# PF3D7_1038000.1 (Antigen UB05), Plasmodium falciparum

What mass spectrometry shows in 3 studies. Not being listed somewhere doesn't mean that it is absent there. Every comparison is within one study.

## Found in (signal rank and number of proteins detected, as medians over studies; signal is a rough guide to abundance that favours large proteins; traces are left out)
  cultured cells; no. 540 of 4100 (1 study)

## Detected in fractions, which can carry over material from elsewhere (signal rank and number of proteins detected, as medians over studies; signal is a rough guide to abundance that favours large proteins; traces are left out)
  gametocytes, 35-45% sucrose fraction; no. 21 of 1700 (1 study)
  gametocytes, 45-60% sucrose fraction; no. 23 of 1700 (1 study)
  gametocytes, 25-35% sucrose fraction; no. 43 of 1600 (1 study)

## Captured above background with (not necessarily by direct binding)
  streptavidin pull-downs from Plasmodium falciparum NF54 gametocytes | Md1-TurboID with biotin vs untagged wild type | 2.3× (n=3)